**TurboID-FMT proximity proteome in Arabidopsis thaliana seedlings, compared with a TurboID-YFP control**

The Arabidopsis FRIENDLY (FMT) protein associates with ribosomes and with mRNAs for mitochondrial proteins, and it helps control where those proteins are translated. Seedlings expressing FMT fused to the promiscuous biotin ligase TurboID were labelled with biotin. Biotinylated proteins were pulled down with streptavidin and compared with pull-downs from seedlings expressing a TurboID-YFP fusion, which measures background labelling.

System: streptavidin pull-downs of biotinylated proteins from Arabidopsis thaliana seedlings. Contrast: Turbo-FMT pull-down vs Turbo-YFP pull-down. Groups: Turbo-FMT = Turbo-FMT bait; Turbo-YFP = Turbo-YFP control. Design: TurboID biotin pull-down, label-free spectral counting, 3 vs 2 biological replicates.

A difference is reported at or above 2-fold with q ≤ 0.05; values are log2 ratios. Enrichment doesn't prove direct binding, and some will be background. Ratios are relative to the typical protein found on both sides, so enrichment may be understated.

Of 2198 proteins tested, 82 were enriched.

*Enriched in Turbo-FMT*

| gene | protein | log2 fold change | consistent replicates |
| --- | --- | --- | --- |
| ACO3 | Aconitate hydratase 3, mitochondrial | +5.4 | 3/3 |
| EMB1467 | NADH dehydrogenase [ubiquinone] iron-sulfur protein 1, mitochondrial | +5.3 | 3/3 |
| FMT | Clustered mitochondria protein | +5.1 | 3/3 |
| CPN60 | Chaperonin CPN60, mitochondrial | +4.6 | 3/3 |
| SDH2-1 | Succinate dehydrogenase [ubiquinone] iron-sulfur subunit 1, mitochondrial | +4.5 | 3/3 |
| SHM1/SHM2 | Serine hydroxymethyltransferase 1, mitochondrial | +4.4 | 3/3 |
| ASP1 | Aspartate aminotransferase, mitochondrial | +4.2 | 3/3 |
| PREP1 | Presequence protease 1, chloroplastic/mitochondrial | +4.1 | 3/3 |
| At3g55410 | 2-oxoglutarate dehydrogenase, E1 c... | +4.1 | 3/3 |
| ASP5 | Aspartate aminotransferase, chloroplastic | +3.7 | 3/3 |
| S-ACP-DES6 | Stearoyl-[acyl-carrier-protein] 9-desaturase 6, chloroplastic | +3.6 | 3/3 |
| IIL1 | 3-isopropylmalate dehydratase large subunit, chloroplastic | +3.6 | 3/3 |
| RPS26C | Small ribosomal subunit protein eS26x | +3.6 | 3/3 |
| ARGAH2 | Arginase 2, chloroplastic/mitochondrial | +3.5 | 3/3 |
| LPD1/LPD2 | Dihydrolipoyl dehydrogenase 1, mitochondrial | +3.4 | 3/3 |
| At1g74260 | Probable phosphoribosylformylglycinamidine synthase, chloroplastic/mitochondrial | +3.4 | 3/3 |
| CGS1 | Cystathionine gamma-synthase 1, chloroplastic | +3.4 | 3/3 |
| HSP70-10 | Heat shock 70 kDa protein 10, mitochondrial | +3.4 | 3/3 |
| NAD-ME2 | NAD-dependent malic enzyme 2, mitochondrial | +3.2 | 3/3 |
| CSY4 | Citrate synthase 4, mitochondrial | +3.2 | 3/3 |
| NMT1 | Phosphoethanolamine N-methyltransferase 1 | +3.0 | 3/3 |
| MPPbeta | Probable mitochondrial-processing peptidase subunit beta, mitochondrial | +3.0 | 3/3 |
| SDH1-1 | Succinate dehydrogenase [ubiquinone] flavoprotein subunit 1, mitochondrial | +3.0 | 3/3 |
| PGI1 | Glucose-6-phosphate isomerase 1, chloroplastic | +3.0 | 3/3 |
| MPPalpha1 | Probable mitochondrial-processing peptidase subunit alpha-1, mitochondrial | +2.9 | 3/3 |
| IAR4 | Pyruvate dehydrogenase E1 component subunit alpha-2, mitochondrial | +2.9 | 3/3 |
| At2g20420 | Succinate--CoA ligase [ADP-forming] subunit beta, mitochondrial | +2.8 | 3/3 |
| MAM3 | Methylthioalkylmalate synthase 3, chloroplastic | +2.8 | 3/3 |
| DRP1E | Phragmoplastin DRP1E | +2.7 | 3/3 |
| FUM1 | Fumarate hydratase 1, mitochondrial | +2.7 | 3/3 |
| MCCA | Methylcrotonoyl-CoA carboxylase subunit alpha, mitochondrial | +2.6 | 3/3 |
| PDH2 | Pyruvate dehydrogenase E1 component subunit beta-1, mitochondrial | +2.5 | 3/3 |
| SIR | Assimilatory sulfite reductase (ferredoxin), chloroplastic | +2.4 | 3/3 |
| HSP70-9 | Heat shock 70 kDa protein 9, mitochondrial | +2.4 | 3/3 |
| CAC2 | Biotin carboxylase, chloroplastic | +2.4 | 3/3 |
| AKR2B | Ankyrin repeat domain-containing protein 2B | +2.4 | 3/3 |
| At1g52670 | Single hybrid motif superfamily pr... | +2.4 | 3/3 |
| MDAR5 | Monodehydroascorbate reductase, chloroplastic/mitochondrial | +2.3 | 3/3 |
| MCCB | Methylcrotonoyl-CoA carboxylase beta chain, mitochondrial | +2.1 | 3/3 |
| DRP1A | Phragmoplastin DRP1A | +2.0 | 3/3 |
| PSAT1 | Phosphoserine aminotransferase 1, chloroplastic | +2.0 | 3/3 |
| TKL-1 | Transketolase-1, chloroplastic | +2.0 | 3/3 |
| At5g13850 | Nascent polypeptide-associated complex subunit alpha-like protein 3 | +1.8 | 3/3 |
| HSP70-6 | Heat shock 70 kDa protein 6, chloroplastic | +1.8 | 3/3 |
| ACO2 | 1-aminocyclopropane-1-carboxylate oxidase 2 | +1.7 | 3/3 |
| IMDH1 | 3-isopropylmalate dehydrogenase 1, chloroplastic | +1.3 | 3/3 |
| At3g12390 | Nascent polypeptide-associated complex subunit alpha-like protein 1 | +1.2 | 3/3 |
| AKR2A | Ankyrin repeat domain-containing protein 2A | +1.1 | 3/3 |
| AT1G33120.1-AT1G33140.1 | Ribosomal protein L6 f... | +1.1 | 3/3 |
| At4g10480 | Nascent polypeptide-associated complex subunit alpha-like protein 4 | +1.0 | 3/3 |
| At5g08670/At5g08680/At5g08690 | ATP synthase subunit beta-1, mitochondrial | +1.0 | 3/3 |

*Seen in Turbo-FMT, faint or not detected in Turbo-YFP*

| gene | protein | replicates detected |
| --- | --- | --- |
| At5g65750 | 2-oxoglutarate dehydrogenase, E1 c... | 3/3 |
| TUBA6 | Tubulin alpha-6 chain | 3/3 |
| At3g13930 | Dihydrolipoyllysine-residue acetyltransferase component 2 of pyruvate dehydrogenase complex, mitochondrial | 3/3 |
| NAD-ME1 | NAD-dependent malic enzyme 1, mitochondrial | 3/3 |
| ALDH2B4 | Aldehyde dehydrogenase family 2 member B4, mitochondrial | 3/3 |
| At2g45300 | 3-phosphoshikimate 1-carboxyvinyltransferase, chloroplastic | 3/3 |
| GLU2 | Ferredoxin-dependent glutamate synthase 2, chloroplastic | 3/3 |
| At5g23890 | unknown protein | 3/3 |
| LPD2 | Dihydrolipoyl dehydrogenase 2, mitochondrial | 3/3 |
| FTSH3 | ATP-dependent zinc metalloprotease FTSH 3, mitochondrial | 3/3 |
| DHAD | Dihydroxy-acid dehydratase, chloroplastic | 3/3 |
| At5g55070 | Dihydrolipoyllysine-residue succinyltransferase component of 2-oxoglutarate dehydrogenase complex 1, mitochondrial | 3/3 |
| MIC60 | MICOS complex subunit MIC60, mitochondrial | 3/3 |
| IGPS | Indole-3-glycerol phosphate synthase, chloroplastic | 3/3 |
| LTA3 | Dihydrolipoyllysine-residue acetyltransferase component 1 of pyruvate dehydrogenase complex, mitochondrial | 3/3 |
| ALDH12A1 | Delta-1-pyrroline-5-carboxylate dehydrogenase 12A1, mitochondrial | 3/3 |
| At3g19740 | P-loop containing nucleoside triph... | 3/3 |
| POP2 | Gamma-aminobutyrate transaminase POP2, mitochondrial | 3/3 |
| PYD1 | Dihydropyrimidine dehydrogenase (NADP(+)), chloroplastic | 3/3 |
| CYSC1 | Bifunctional L-3-cyanoalanine synthase/cysteine synthase C1, mitochondrial | 3/3 |
| FTSH4 | ATP-dependent zinc metalloprotease FTSH 4, mitochondrial | 3/3 |
| ACC2 | Acetyl-CoA carboxylase 2 | 3/3 |
| GLDP2 | Glycine dehydrogenase (decarboxylating) 2, mitochondrial | 3/3 |
| At1g54220 | Dihydrolipoyllysine-residue acetyltransferase component 3 of pyruvate dehydrogenase complex, mitochondrial | 3/3 |
| At5g08300 | Succinate--CoA ligase [ADP-forming] subunit alpha-1, mitochondrial | 3/3 |
| COX5B-1 | Cytochrome c oxidase subunit 5b-1, mitochondrial | 3/3 |
| APUM3 | Pumilio homolog 3 | 3/3 |
| S-ACP-DES5 | Stearoyl-[acyl-carrier-protein] 9-desaturase 5, chloroplastic | 3/3 |
| AK1 | Aspartokinase 1, chloroplastic | 3/3 |
| OASB | Cysteine synthase, chloroplastic/chromoplastic | 3/3 |
| At1g64880 | Ribosomal protein S5 family protein | 3/3 |

The strongest enrichment is in mitochondrial proteins, including aconitase, succinate dehydrogenase subunits, complex I subunit NDUFS1, the chaperonin CPN60 and citrate synthase. A subunit of the nascent polypeptide-associated complex (NAC), At4g10480, is also modestly enriched, in line with FMT working alongside NAC on the ribosome. Because labelling reaches proteins near FMT, including chains still being made, the list reflects proximity and not stable complexes.